## Canis lupus WDR1, WD repeat domain 1

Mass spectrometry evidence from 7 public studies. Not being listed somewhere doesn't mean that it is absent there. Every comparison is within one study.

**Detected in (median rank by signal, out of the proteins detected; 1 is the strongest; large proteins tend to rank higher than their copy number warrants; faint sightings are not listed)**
endothelial colony-forming cells — #220 of 7200 (1 study)
MDCK cells (Canis lupus familiaris with Influenza A virus) — #130 of 1300 (1 study)
SI-6 cells (Canis lupus familiaris with Influenza A virus) — #150 of 1300 (1 study)
mammary tumor — #510 of 2000 (1 study)

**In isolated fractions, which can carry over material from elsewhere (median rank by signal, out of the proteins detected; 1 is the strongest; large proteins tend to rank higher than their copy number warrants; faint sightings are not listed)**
MDCK cells, extracellular vesicles — #79 of 570 (1 study)
ileum, mucus — #250 of 3100 (1 study)
proximal colon, mucus — #270 of 3200 (1 study)
cecum, mucus — #260 of 2700 (1 study)
distal colon, mucus — #330 of 3600 (1 study)
jejunum, mucus — #350 of 3500 (1 study)
duodenum, mucus — #350 of 3300 (1 study)
dog uterine stromal cells, extracellular vesicles — #390 of 2200 (1 study)

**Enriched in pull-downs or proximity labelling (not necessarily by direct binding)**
Pals1-APEX2-EGFP with H2O2 (0 min) vs no-peroxide control, in streptavidin pull-downs of APEX2 proximity-labelled proteins from MDCK-II cells: 8.2-fold (n=3)